Clostridioides difficile proteome when co-cultured with Bifidobacterium longum across a transwell membrane (1 to 170 of 341)

C. difficile ATCC 9689 was grown anaerobically for 10 h in reinforced clostridial medium in the bottom chamber of a transwell. In the co-culture, the insert above held Bifidobacterium longum subsp. longum; in the monoculture, it held fresh medium only. The membrane keeps the two bacteria apart but lets secreted products such as lactate, acetate and amino acids reach C. difficile. B. longum inhibits C. difficile growth under these conditions.

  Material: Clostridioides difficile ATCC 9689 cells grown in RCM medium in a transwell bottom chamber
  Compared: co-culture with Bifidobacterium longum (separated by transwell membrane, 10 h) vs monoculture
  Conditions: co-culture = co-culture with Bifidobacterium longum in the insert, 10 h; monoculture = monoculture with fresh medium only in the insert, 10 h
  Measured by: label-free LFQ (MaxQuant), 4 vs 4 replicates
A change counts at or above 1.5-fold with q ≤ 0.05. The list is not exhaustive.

Of 901 proteins compared, 140 were higher and 201 lower in “co-culture” than in “monoculture”.

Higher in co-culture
gene	protein	factor	same_direction_in
prdE_2	PrdE protein	7.3x	4/4
prdB_1	Proline reductase	5.3x	4/4
prdB_2	Proline reductase	4.8x	4/4
cspB	Cold shock protein	4.4x	4/4
CDIF1296T_01000	Aconitate hydratase A	4.1x	4/4
CDIF1296T_03593	Cytidine and deoxycytidylate deaminase	4.1x	4/4
CDIF1296T_01206	Heavy-metal binding protein	3.7x	4/4
fliS2	Flagellar protein	3.6x	4/4
CDIF1296T_02272	Iron-sulfur binding protein	3.5x	4/4
hflX		3.3x	4/4
dltC	D-alanyl carrier protein	3.2x	4/4
CDIF1296T_01943	Regulatory protein	3.2x	4/4
CDIF1296T_02755	UPF0237 protein CDIF1296T_02755	3.2x	4/4
prdD	PrdD protein	3.1x	4/4
metN	Methionine import ATP-binding protein MetN	2.8x	4/4
CDIF1296T_02941	Protein translocase subunit	2.8x	4/4
CDIF1296T_02033	Hesb/yadr/yfhf family protein	2.8x	4/4
CDIF1296T_00684	Peptidase	2.7x	4/4
hcp	Hydroxylamine reductase	2.6x	4/4
CDIF1296T_02515	Flavin reductase	2.6x	4/4
CDIF1296T_02151	Uncharacterized protein	2.6x	4/4
bcp	Thiol peroxidase	2.6x	4/4
CDIF1296T_01293	Glycosyltransferase	2.5x	4/4
CDIF1296T_03344	UPF0597 protein CDIF1296T_03344	2.5x	4/4
CDIF1296T_01895	DNA primase	2.5x	4/4
CDIF1296T_00316	NCAIR mutase-like protein	2.5x	4/4
prdA	Proline reductase subunit proprotein	2.5x	4/4
bglG1	Transcription antiterminator	2.4x	4/4
prdF	Proline racemase	2.4x	4/4
CDIF1296T_01001	Isocitrate/3-isopropylmalate dehydrogenase	2.4x	4/4
ksgA	Ribosomal RNA small subunit methyltransferase A	2.3x	4/4
CDIF1296T_01185	Peptidase	2.3x	4/4
CDIF1296T_01544	Ruberythrin	2.3x	4/4
CDIF1296T_01807	Hydantoinase	2.3x	4/4
CDIF1296T_02251	Vancomycin b-type resistance protein vanW	2.3x	4/4
CDIF1296T_03355	Uncharacterized protein	2.3x	4/4
dhaB1	Glycerol dehydratase	2.3x	4/4
lysC	Aspartokinase	2.3x	4/4
nusB	Transcription antitermination protein NusB	2.2x	4/4
CDIF1296T_01630	Polysaccharide deacetylase	2.2x	4/4
CDIF1296T_02377	PTS system transporter subunit IIBC	2.2x	4/4
CDIF1296T_02992	DeoR family transcriptional regulator	2.2x	4/4
CDIF1296T_02754	UPF0210 protein CDIF1296T_02754	2.1x	4/4
clpB	Chaperone protein ClpB	2.1x	4/4
rpsO	30S ribosomal protein S15	2.1x	4/4
iorA	Indolepyruvate oxidoreductase subunit IorA	2.1x	4/4
rplP	50S ribosomal protein L16	2.1x	4/4
CDIF1296T_01597	Ruberythrin	2.1x	4/4
CDIF1296T_02598	N-acetyltransferase GCN5	2.1x	4/4
gapN	NADP-dependent glyceraldehyde-3-phosphate dehydrogenase	2.1x	4/4
infC	Translation initiation factor IF-3	2.1x	4/4
CDIF1296T_03721	Aminopeptidase	2.1x	4/4
CDIF1296T_01470	Oligopeptide transporter	2x	4/4
CDIF1296T_01810	Hydantoinase	2x	4/4
trmR	tRNA 5-hydroxyuridine methyltransferase	2x	4/4
CDIF1296T_00402	Phage-like protein	2x	4/4
rpsH	30S ribosomal protein S8	2x	4/4
atpF	ATP synthase subunit b	2x	4/4
fruK	Tagatose-6-phosphate kinase	2x	4/4
dapD	2,3,4,5-tetrahydropyridine-2,6-dicarboxylate N-acetyltransferase	1.9x	4/4
CDIF1296T_03148	PTS system transporter subunit IIB	1.9x	4/4
thiI	Probable tRNA sulfurtransferase	1.9x	4/4
nox	Coenzyme A disulfide reductase	1.9x	4/4
CDIF1296T_00296	Carbon monoxide dehydrogenase	1.9x	4/4
CDIF1296T_02739	Amino acid permease	1.9x	4/4
pyc	Pyruvate carboxylase	1.9x	4/4
luxS	S-ribosylhomocysteine lyase	1.9x	4/4
CDIF1296T_00007	Gas vesicle protein	1.9x	4/4
CDIF1296T_02699	Nitroreductase	1.9x	4/4
rplS	50S ribosomal protein L19	1.9x	4/4
clpP1	ATP-dependent Clp protease proteolytic subunit	1.9x	4/4
CDIF1296T_02372	Peptidylprolyl isomerase	1.8x	4/4
CDIF1296T_03663	AsnC family transcriptional regulator	1.8x	4/4
groES	10 kDa chaperonin	1.8x	4/4
glnA	Glutamine synthetase	1.8x	4/4
rpmC	50S ribosomal protein L29	1.8x	4/4
CDIF1296T_01244	GntR family transcriptional regulator	1.8x	4/4
rplB	50S ribosomal protein L2	1.8x	4/4
rpsJ	30S ribosomal protein S10	1.8x	4/4
rplN	50S ribosomal protein L14	1.8x	4/4
ispF	2-C-methyl-D-erythritol 2,4-cyclodiphosphate synthase	1.8x	4/4

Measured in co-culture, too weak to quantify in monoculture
gene	protein	replicates_detected
etfB3	Electron transfer flavoprotein subunit beta	4/4

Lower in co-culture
gene	protein_name	factor	same_direction_in
ribA	Riboflavin biosynthesis protein RibBA	2000x	4/4
CDIF1296T_00752	Uncharacterized protein	290x	3/3
feoB1	Ferrous iron transport protein B	130x	4/4
ribH	6,7-dimethyl-8-ribityllumazine synthase	48x	4/4
CDIF1296T_02659	Aminotransferase	26x	4/4
CDIF1296T_00747	Uncharacterized protein	25x	3/3
CDIF1296T_02777	Extracellular solute-binding protein	12x	4/4
dnaE_1	DNA polymerase III subunit alpha	11x	4/4
CDIF1296T_00538	ArsR family transcriptional regulator	11x	4/4
uppS_1	Isoprenyl transferase	9.6x	4/4
pabB	Aminodeoxychorismate synthase	8.3x	3/3
CDIF1296T_01565	Transcriptional regulator	8.2x	4/4
moaB	Molybdenum cofactor biosynthesis protein	7.7x	4/4
thrB	Homoserine kinase	7.5x	4/4
mutS2	Endonuclease MutS2	7.4x	4/4
CDIF1296T_03251	DNA sulfur modification protein DndD	6.7x	4/4
CDIF1296T_00401	Uncharacterized protein	6.5x	4/4
CDIF1296T_01733	Lipoprotein	6.5x	3/3
CDIF1296T_01847	Uncharacterized protein	6.3x	4/4
panB	3-methyl-2-oxobutanoate hydroxymethyltransferase	5.8x	4/4
uvrB	UvrABC system protein B	5.7x	2/2
pcrA	DNA helicase	5.5x	4/4
CDIF1296T_02792	Peptidase	5.4x	4/4
CDIF1296T_00084	Translation elongation factor	4.8x	4/4
tcdA	Toxin A	4.8x	4/4
CDIF1296T_01350	UPF0297 protein CDIF1296T_01350	4.7x	4/4
CDIF1296T_02640	L-asparaginase	4.7x	4/4
pyrB	Aspartate carbamoyltransferase	4.6x	4/4
acpP_2	Acyl carrier protein	4.6x	4/4
CDIF1296T_03340	Somatin-like protein	4.4x	4/4
CDIF1296T_00503	Uncharacterized protein	4.4x	4/4
feoB3	Ferrous iron transport protein B	4.1x	4/4
hymA	Iron-only hydrogenase, electron-transferring subunit	4.1x	4/4
murG	UDP-N-acetylglucosamine--N-acetylmuramyl-(pentapeptide) pyrophosphoryl-undecaprenol N-acetylglucosamine transferase	4x	4/4
lplA	Lipoate--protein ligase	4x	4/4
cbiK	Sirohydrochlorin cobaltochelatase	4x	4/4
trmE	tRNA modification GTPase MnmE	4x	4/4
hemD	Uroporphyrinogen III methylase	3.9x	4/4
CDIF1296T_02221	2-nitropropane dioxygenase	3.8x	4/4
CDIF1296T_00588	Radical SAM superfamily protein	3.6x	4/4
rplQ	50S ribosomal protein L17	3.6x	4/4
CDIF1296T_00539	Heavy-metal-transporting ATPase	3.5x	4/4
CDIF1296T_03722	5-methyltetrahydrofolate--homocysteine methyltransferase	3.5x	4/4
CDIF1296T_03615	Bifunctional tetrapyrrolemethylase/nucleoside triphosphate pyrophosphohydrolase	3.5x	4/4
CDIF1296T_phi140	Peptidase A2 domain-containing protein	3.5x	4/4
CDIF1296T_01460	Oxidoreductase	3.4x	2/2
CDIF1296T_01075	30S ribosomal protein S1	3.4x	4/4
grdD	Glycine/sarcosine/betaine reductase complex component C subunit alpha	3.4x	4/4
CDIF1296T_00569	Uncharacterized protein	3.3x	4/4
CDIF1296T_02967	Aminotransferase	3.3x	4/4
xpt	Xanthine phosphoribosyltransferase	3.3x	4/4
CDIF1296T_02825	Sodium:dicarboxylate symporter	3.2x	4/4
CDIF1296T_03077	Pentapeptide repeat family protein	3.1x	4/4
CDIF1296T_02023	Aspartate kinase	3.1x	4/4
CDIF1296T_00291	ABC transporter ATP-binding protein	3x	2/2
gabT	4-aminobutyrate aminotransferase	3x	4/4
CDIF1296T_01011	Cell surface protein	2.9x	3/3
CDIF1296T_00359	Uncharacterized protein	2.9x	4/4
pepA	Probable cytosol aminopeptidase	2.9x	4/4
dinR	LexA repressor	2.9x	3/3
CDIF1296T_01404	MarR family transcriptional regulator	2.8x	4/4
CDIF1296T_02416	Pilin protein	2.8x	4/4
iunH	Inosine-uridine preferring nucleoside hydrolase	2.8x	4/4
folB	7,8-dihydroneopterin aldolase	2.8x	4/4
CDIF1296T_02275	Amino-acid ABC transporter ATP-binding protein	2.7x	4/4
folD	Bifunctional protein FolD	2.7x	4/4
obg		2.7x	4/4
hbd	3-hydroxybutyryl-CoA dehydrogenase	2.7x	4/4
CDIF1296T_01799	UPF0145 protein CDIF1296T_01799	2.7x	4/4
hisA	1-(5-phosphoribosyl)-5-[(5-phosphoribosylamino)methylideneamino] imidazole-4-carboxamide isomerase	2.6x	4/4
CDIF1296T_01547	Ferrous iron transport protein	2.5x	2/2
CDIF1296T_03780	DNA replication protein DnaC	2.5x	4/4
CDIF1296T_00950	DD-transpeptidase	2.5x	4/4
pflD	Formate acetyltransferase	2.5x	4/4
aspD	Aminotransferase	2.5x	4/4
CDIF1296T_00324	Phage repressor	2.5x	4/4
tufA_2	Elongation factor Tu	2.5x	4/4
CDIF1296T_02117	ABC transporter ATP-binding protein	2.4x	4/4
CDIF1296T_01386	DegV family protein	2.4x	4/4
opuCA	Glycine betaine/carnitine/choline ABC transporter ATP-binding protein	2.4x	4/4
CDIF1296T_02889	Radical SAM family protein	2.4x	4/4
gcvT	Multifunctional fusion protein	2.4x	4/4

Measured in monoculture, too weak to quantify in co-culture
gene	name	replicates_detected
ribB	Riboflavin synthase subunit alpha	4/4
CDIF1296T_00674	Serine-type D-Ala-D-Ala carboxypeptidase	4/4
ribD	Riboflavin biosynthesis protein RibD	4/4
CDIF1296T_03073	Uncharacterized protein	4/4
CDIF1296T_01910	Methylase	4/4
prfB	Peptide chain release factor 2	4/4

Proline reductase subunits rise strongly in co-culture (PrdE, PrdB, PrdD, PrdA and proline racemase PrdF), consistent with more proline being available to C. difficile for Stickland fermentation. Riboflavin biosynthesis enzymes fall sharply: RibA and RibH drop many-fold, and RibB and RibD were not detected in co-culture. Toxin A is lower and the chaperones ClpB and GroES are higher, but the shared medium is also acidified by B. longum, so some changes may reflect low pH rather than a specific signal.